PLEOSDRAFT_1091892, PKS_ER domain-containing protein, Pleurotus ostreatus

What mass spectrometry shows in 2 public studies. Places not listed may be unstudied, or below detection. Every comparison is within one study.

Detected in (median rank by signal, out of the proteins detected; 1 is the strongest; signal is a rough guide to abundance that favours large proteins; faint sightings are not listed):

  cultured cells — no. 200 of 3500 (2 studies, 180 to 230)

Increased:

  Pleurotus ostreatus mycelium grown in submerged culture; xylose only vs glucose only as carbon source: 5.1-fold (n=2)
  Pleurotus ostreatus mycelium grown in submerged culture; 30% glucose/70% xylose vs glucose only as carbon source: 1.7-fold (n=2)